Title: Pseudomonas aeruginosa PA14_11940 Lon N-terminal domain-containing protein

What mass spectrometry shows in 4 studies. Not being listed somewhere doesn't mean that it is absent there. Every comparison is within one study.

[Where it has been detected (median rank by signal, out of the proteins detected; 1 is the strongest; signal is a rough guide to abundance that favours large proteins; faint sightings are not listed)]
• cultured cells	rank 2000 of 3600 (2 studies, 1600 to 2300)

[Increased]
• 10 µM calprotectin vs untreated — Pseudomonas aeruginosa PA14 cells grown in metal-replete chemically defined medium — 1.6x (n=5)
• 6 h vs 1 h of growth — Pseudomonas aeruginosa PA14 liquid cultures — 1.8x (n=4)